# Mus musculus Interferon-induced protein with tetratricopeptide repeats 3B (Ifit3b) [E9PV48]

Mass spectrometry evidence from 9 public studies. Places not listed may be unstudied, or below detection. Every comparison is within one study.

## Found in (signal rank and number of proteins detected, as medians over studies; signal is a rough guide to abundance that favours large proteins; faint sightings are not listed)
cortical astrocytes — no. 3700 of 6500 (1 study)
hippocampus — no. 5200 of 8400 (1 study)

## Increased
bone marrow-derived macrophages from mice; LPS (6 h) vs untreated, wild type: 3.7× (n=3)
bone marrow-derived macrophages from mice; LPS (24 h) vs untreated, wild type: 7.7× (n=3)
bone marrow-derived macrophages from mice; LPS (48 h) vs untreated, wild type: 5.3× (n=3)
bone marrow-derived macrophages differentiated in vitro with M-CSF from C57BL/6J mice; LPS (10 ng/ml, 24 h) vs untreated: 3.9× (n=4)
primary hepatocytes isolated from mouse liver, cultured; Lrrc58 siRNA B vs scramble siRNA: 1.6× (n=5)
intestinal epithelial cells isolated from the colon of mice; wild-type Citrobacter rodentium infection vs uninfected: 1.4× (n=2)
liver of mice; CDAHFD vs regular chow: 2.1× (n=6)
liver of mice fed a choline-deficient, L-amino acid-defined, high-fat diet; CGI-58 ASO vs control ASO, both on CDAHFD: 2.4× (n=6)
macrophages differentiated in culture from mouse Hoxb8 progenitors with M-CSF; LPS (100 ng/ml, 24 h) vs untrained: quantified only in LPS (n=4)
macrophages differentiated in culture from mouse Hoxb8 progenitors with M-CSF; poly(I:C) (10 µg/ml, 24 h) vs untrained: quantified only in poly(I:C) (n=4)

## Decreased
bone marrow-derived macrophages differentiated in vitro with M-CSF from C57BL/6J mice; LPS plus dexamethasone vs LPS alone (24 h): 2.2× (n=4)